St3gal1 CMP-N-acetylneuraminate-beta-galactosamide-alpha-2,3-sialyltransferase 1, Mus musculus [P54751]

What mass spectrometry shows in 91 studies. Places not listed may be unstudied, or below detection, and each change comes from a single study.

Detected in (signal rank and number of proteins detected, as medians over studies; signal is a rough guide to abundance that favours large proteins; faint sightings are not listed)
• sublingual gland: #370 of 3900 (1 study)
• submandibular gland: #660 of 3900 (1 study)
• hepatocytes: #1300 of 6600 (3 studies, 1200 to 4500)
• primary hepatocytes: #2100 of 4900 (2 studies, 2000 to 2300)
• glomeruli: #3100 of 9700 (1 study)
• muscle stem cells: #2800 of 6900 (1 study)
• IMG microglial cells: #3100 of 7700 (2 studies, 1200 to 5000)
• primary myoblasts: #2500 of 5000 (2 studies, 2200 to 2800)
• lung neutrophils: #2300 of 4200 (1 study)
• Paneth cells: #2400 of 4600 (1 study)
• hepatoma cells: #3400 of 8600 (1 study)
• Paneth cells (Mus musculus with Salmonella enterica): #2500 of 4600 (1 study)
• blood myeloid cells: #2900 of 6000 (1 study)
• Th2 cells: #3600 of 7200 (2 studies, 2200 to 5000)
• lung: #4100 of 9100 (3 studies, 3100 to 5800)
• lung fibroblasts: #3600 of 7100 (1 study)
• immortalized macrophages: #3100 of 4900 (1 study)
• liver: #3500 of 6000 (32 studies, middle half 2900 to 4000)
• activated CD4+ T cells: #3200 of 4800 (1 study)
• hematopoietic progenitor cells: #3700 of 6600 (1 study)
• spleen: #4400 of 8600 (3 studies, 3100 to 5800)
• spinal cord macrophages: #4400 of 8400 (1 study)
• γδT17 cells: #3800 of 6100 (1 study)
• CD8+ T cells: #4400 of 7700 (2 studies, 4100 to 4600)
• glomerulus: #4000 of 6300 (1 study)
• Th17 cells: #4000 of 6000 (1 study)
• B cells: #4600 of 7500 (1 study)
• kidney glomerulus: #5000 of 8800 (1 study)
• bone marrow: #4700 of 7600 (2 studies, 3300 to 6100)
• colon epithelial cells: #4600 of 6800 (1 study)
• gonadal white adipocytes: #5000 of 7600 (1 study)
• Hepa 1-6 cells: #5000 of 7800 (1 study)
• CD4+ T cells: #5000 of 7500 (2 studies, 4600 to 5400)
• primary neurons: #5700 of 9200 (1 study)
• MIN6 cells: #5700 of 8300 (1 study)

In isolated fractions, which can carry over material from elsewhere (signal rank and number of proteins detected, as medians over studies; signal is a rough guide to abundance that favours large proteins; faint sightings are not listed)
• reprogrammed hepatocytes, culture medium: #280 of 1700 (1 study)
• bone marrow, membranes: #2600 of 8900 (1 study)

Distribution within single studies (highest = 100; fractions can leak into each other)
• fractions of 4T1 cells: small extracellular vesicles 100, motile vesicles 95, 2800 g pellet 62, blebbisomes 31, down to large extracellular vesicles 27

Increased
• cytoplasmic fraction of bone marrow cells from INR leukemic mice co-cultured with bone marrow endothelial cells | Compound 27 Elovl1 inhibitor (5 days) vs vehicle | 2.3-fold (n=3)
• membrane fraction of bone marrow cells from INR leukemic mice co-cultured with bone marrow endothelial cells | Compound 27 Elovl1 inhibitor (7 days) vs vehicle | 3.7-fold (n=3)
• bone marrow-derived macrophages differentiated in vitro with M-CSF from C57BL/6J mice | LPS (10 ng/ml, 24 h) vs untreated | 1.9-fold (n=4)
• primary CD4+ T cells from mice transduced with an empty vector | CD3/CD28 activation for 24 h vs non-stimulated, empty vector | 2-fold (n=4)
• primary CD4+ T cells from mice transduced with an empty vector | CD3/CD28 activation for 48 h vs non-stimulated, empty vector | 2.4-fold (n=4)
• mouse embryonic fibroblasts and early iPSC colonies during reprogramming with Yamanaka factors | CYLD-deficient vs wild-type, day 4 of reprogramming | 1.5-fold (n=3)
• immortalized adult-derived mouse microglial (IMG) cells | LPS (24 h) vs untreated, in wild type cells | 3.7-fold (n=3)
• immortalized adult-derived mouse microglial (IMG) cells | LPS (24 h) vs untreated, in Kdm5b knockout cells | 3.4-fold (n=3)
• liver of adult male CD2F1 mice | C26 tumour-bearing cachexia vs PBS control, both vehicle-treated | 3.2-fold (n=4)
• lung tissue of mice | bleomycin-induced fibrosis at day 28 vs healthy day 0 | 1.6-fold (n=4)
• mouse macrophages in culture | Neisseria OMVs (50 µg/mL, 24 h) vs PBS | 2.1-fold (n=3)
• extracellular vesicles from mouse macrophage cultures | Ba-EVs (periodontitis model) vs control EVs | 2.2-fold (n=3)
• macrophages differentiated in culture from mouse Hoxb8 progenitors with M-CSF | LPS (100 ng/ml, 24 h) vs untrained | 2.3-fold (n=4)
• macrophages differentiated in culture from mouse Hoxb8 progenitors with M-CSF | poly(I:C) (10 µg/ml, 24 h) vs untrained | 2.3-fold (n=4)
• MutuDC dendritic cell line from mouse | CpG vs mock | 2.8-fold (n=3)
• pancreas of mice | cerulein-induced acute pancreatitis vs sham | 1.6-fold (n=6)
• preosteoclasts derived from mouse bone marrow cells cultured with M-CSF | RANKL vs no RANKL, both with M-CSF and arginine | 2.2-fold (n=4)
• primary hepatocytes isolated from liver of adult male C57BL/6NTac mice and 2D-cultured vs liver of adult male C57BL/6NTac mice | 24 h 2D culture of primary hepatocytes vs whole liver | quantified only in Cultured 24 h (n=8)
• murine T cells | hypoxia vs normoxia, wild type | 3.2-fold (n=4)

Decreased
• secreted proteins in concentrated culture supernatant of mouse 9091 pancreatic cancer cells | trametinib plus nintedanib (3 days) vs untreated | quantified only in 9091 control (n=3)
• secreted proteins in concentrated culture supernatant of mouse 9091 pancreatic cancer cells | trametinib plus nintedanib (7 days) vs untreated | quantified only in 9091 control (n=3)
• splenic CD23+ B cells from mice, purified and stimulated in vitro | TLR9 ligand added vs none, in Rock1 knockout B cells stimulated with anti-IgM and anti-CD40 | 1.4-fold (n=4)
• bone marrow-derived macrophages differentiated in vitro with M-CSF from C57BL/6J mice | LPS plus dexamethasone vs LPS alone (24 h) | 1.8-fold (n=4)
• intestinal epithelial cells isolated from the colon of mice | wild-type Citrobacter rodentium infection vs uninfected | 1.3-fold (n=2)
• extracellular vesicles from J774 mouse macrophage cultures | Coxiella burnetii infection vs uninfected | 1.5-fold
• cytoplasmic fraction of livers from 3-month-old C57BL/6 mice | hepatocyte-specific Atg7 knockout vs control | 1.8-fold
• quiescent primary lung fibroblasts from mice, grown to confluence in culture | 32 °C vs 37 °C, both in 350 mOsm/l medium | 1.4-fold (n=2)
• cultured primary mouse mast cells | IL-4 and IL-33 vs untreated | 2.7-fold (n=4)
• cultured primary mouse mast cells | IgE, IL-4 and IL-33 vs untreated | 2.4-fold (n=4)
• NIH3T3 mouse fibroblast stable clones expressing human Erk1 | day 3 vs day 1 after plating, wild-type Erk1 | 3-fold (n=3)
• conditioned medium of cultured pancreatic cancer cells derived from KPCP mouse tumors | BB94 vs DMSO | 1.5-fold (n=3)
• pancreatic islets of female mice | beta-cell Vps41 knockout vs floxed control | 4-fold (n=3)
• in vitro differentiated Th17 cells from mouse | activin A vs control | 1.4-fold (n=6)

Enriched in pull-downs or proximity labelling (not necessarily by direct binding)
• lysosome immunoprecipitates from liver of adult mice | LysoTag (L+) lysosome IP vs control (L-) IP | 79-fold (n=3)

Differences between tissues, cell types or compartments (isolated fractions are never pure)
• extracellular vesicles from mouse 4T1 breast cancer cells | MoVes vs large EVs | 2.7-fold higher (n=3)
• Mus musculus | podocytes vs endothelial cells | 2.4-fold higher (n=5)